## Creatine kinase U-type, mitochondrial (Ckmt1) in Rattus norvegicus

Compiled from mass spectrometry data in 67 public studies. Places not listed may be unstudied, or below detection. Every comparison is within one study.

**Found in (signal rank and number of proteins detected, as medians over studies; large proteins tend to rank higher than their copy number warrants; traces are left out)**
* submandibular gland; rank 35 of 4700 (1 study)
* spinal cord; rank 49 of 4900 (5 studies, 8 to 200)
* frontal cortex; rank 61 of 5800 (2 studies, 25 to 97)
* brain; rank 63 of 2800 (7 studies, 29 to 120)
* neocortex; rank 69 of 3300 (1 study)
* medial amygdala; rank 87 of 4500 (1 study)
* spinal dorsal horn; rank 56 of 1700 (1 study)
* nucleus accumbens; rank 110 of 5900 (2 studies, 91 to 120)
* visual cortex; rank 66 of 1900 (1 study)
* cerebellum molecular layer; rank 110 of 5100 (1 study)
* lateral septum; rank 98 of 3800 (1 study)
* hippocampus; rank 120 of 4200 (10 studies, middle half 78 to 130)
* colon; rank 77 of 1800 (1 study)
* cerebellar white matter; rank 140 of 4900 (1 study)
* trigeminal ganglion; rank 160 of 4800 (1 study)
* medial prefrontal cortex; rank 160 of 4500 (1 study)
* cerebral cortex; rank 150 of 3900 (1 study)
* dorsal striatum; rank 30 of 66 (1 study)
* INS-1E cells; rank 300 of 6300 (2 studies, 300 to 310)
* intestinal fluid; rank 86 of 480 (1 study)
* neurointermediate lobe of pituitary; rank 380 of 7000 (1 study)
* amygdala; rank 52 of 76 (1 study)
* retina; rank 140 of 520 (2 studies, 98 to 180)
* ependymal cells; rank 210 of 1100 (1 study)
* INS-1 cells; rank 450 of 5000 (1 study)
* kidney; rank 500 of 4000 (6 studies, 260 to 760)
* skeletal muscle; rank 500 of 3400 (1 study)
* kidney tubules; rank 690 of 5900 (1 study)
* heart; rank 640 of 4600 (5 studies, 43 to 4600)
* skin; rank 260 of 780 (1 study)
* cortical neurons; rank 680 of 4700 (1 study)
* cultured neuronal cells; rank 800 of 6300 (1 study)
* cochlea; rank 540 of 2000 (1 study)
* INS-1 832/13 cells; rank 800 of 3200 (1 study)
* bronchoalveolar lavage fluid; rank 530 of 1100 (1 study)
* PC12 cells; rank 1000 of 3700 (2 studies, 1000 to 1100)
* glomerulus; rank 1500 of 6200 (1 study)
* lung; rank 1500 of 5100 (3 studies, 1100 to 2900)
* atrial cardiomyocytes; rank 1800 of 4400 (1 study)
* heart left ventricle; rank 2000 of 3900 (1 study)
* oligodendrocyte precursor cells; rank 2000 of 3400 (1 study)
* cardiomyocytes; rank 2800 of 4000 (1 study)

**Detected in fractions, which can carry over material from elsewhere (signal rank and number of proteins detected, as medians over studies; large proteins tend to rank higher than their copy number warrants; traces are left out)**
* hippocampus, synaptosomes; rank 22 of 2100 (1 study)
* frontal cortex, synaptosomes; rank 55 of 6700 (1 study)
* striatum, membranes; rank 45 of 2400 (1 study)
* INS-1E cells, membranes; rank 240 of 9300 (1 study)
* brain, synaptic vesicles; rank 150 of 3200 (1 study)
* hippocampus, synaptoneurosomes; rank 180 of 3800 (1 study)
* INS-1E cells, nucleus; rank 360 of 9300 (1 study)
* forebrain, nucleus; rank 210 of 850 (1 study)
* INS-1E cells, cytoplasm; rank 1400 of 6800 (1 study)

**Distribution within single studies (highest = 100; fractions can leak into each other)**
* brain 100, kidney 15, heart 8, lung 1
* skeletal muscle 100, kidney 100, lung 39
* kidney 100, lung 50
* fractions of INS-1E cells: nucleus 100, membranes 96, whole 72, cytoplasm 13

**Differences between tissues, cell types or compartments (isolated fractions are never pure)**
* Rattus norvegicus | brain vs liver | quantified only in brain (n=3)
* Rattus norvegicus INS-1E cells | cytoplasm vs total lysate | 7.1x lower (n=3)
* Rattus norvegicus | kidney vs lung | 18x higher (n=8, technical repeats)
* Rattus norvegicus | kidney vs liver | quantified only in kidney (n=3)
* Rattus norvegicus | tubules vs glomeruli, after ex vivo perifusion | 4x higher (n=3)
* Rattus norvegicus | liver vs brain | 8.7x lower (n=8, technical repeats)
* Rattus norvegicus | lung vs kidney | 2.1x lower (n=4)
* Rattus norvegicus | skeletal muscle vs heart | 5.8x lower (n=8, technical repeats)
* Rattus norvegicus | testis vs kidney | quantified only in kidney (n=4)